BARD1 ubiquitin-fusion (TULIP2) conjugates in human RPE1 cells: wild-type versus conjugation-deficient fusion

BARD1 partners with BRCA1 to form a RING-type ubiquitin E3 ligase. In the TULIP2 method, an E3 is fused to His-tagged ubiquitin, so the E3 can attach its own ubiquitin to substrates; the covalent E3–substrate products are then purified on nickel beads under denaturing conditions. A control fusion lacking ubiquitin's C-terminal diglycine (ΔGG) cannot be conjugated, so proteins enriched over it are candidate direct substrates. The cells are hTERT-immortalized retinal pigment epithelial (RPE1) cells lacking TP53, with the fusion induced by doxycycline.

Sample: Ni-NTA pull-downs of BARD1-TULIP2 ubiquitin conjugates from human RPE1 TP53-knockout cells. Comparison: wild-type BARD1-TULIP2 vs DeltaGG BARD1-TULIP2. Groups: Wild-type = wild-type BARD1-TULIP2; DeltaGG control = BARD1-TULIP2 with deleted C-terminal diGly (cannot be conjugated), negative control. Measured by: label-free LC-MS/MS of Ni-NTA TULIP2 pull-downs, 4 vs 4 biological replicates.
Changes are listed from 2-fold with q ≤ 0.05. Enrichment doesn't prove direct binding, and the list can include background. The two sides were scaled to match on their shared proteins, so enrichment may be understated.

Of 943 proteins compared, 8 were enriched.

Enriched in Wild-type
{"gene": "H2AC14/H2AC12/H2AJ/…", "description": "Histone H2A type 1-J", "factor": "13x", "consistent_replicates": "4/4"}
{"gene": "MACROH2A1", "description": "Core histone macro-H2A.1", "factor": "5.6x", "consistent_replicates": "4/4"}
{"gene": "HSP90B1", "description": "Endoplasmin", "factor": "2.7x", "consistent_replicates": "2/2"}
{"gene": "SUMO2", "description": "Small ubiquitin-related modifier 2", "factor": "2.5x", "consistent_replicates": "4/4"}
{"gene": "H1-2", "description": "Histone H1.2", "factor": "2.3x", "consistent_replicates": "4/4"}
{"gene": "UBC", "description": "Polyubiquitin-C", "factor": "2.2x", "consistent_replicates": "4/4"}
{"gene": "SCAMP1", "description": "Secretory carrier-associated membrane protein 1", "factor": "2.2x", "consistent_replicates": "4/4"}
{"gene": "HSP90AB1", "description": "Heat shock protein HSP 90-beta", "factor": "2x", "consistent_replicates": "4/4"}

Histone H2A and macroH2A.1, the best-established substrates of BRCA1/BARD1, lead the list, and linker histone H1.2 also rises. Polyubiquitin (UBC) and SUMO2 probably reflect chains and mixed conjugates formed on the fused ubiquitin. Endoplasmin and HSP90-beta are abundant chaperones, and their enrichment may not reflect direct ubiquitination.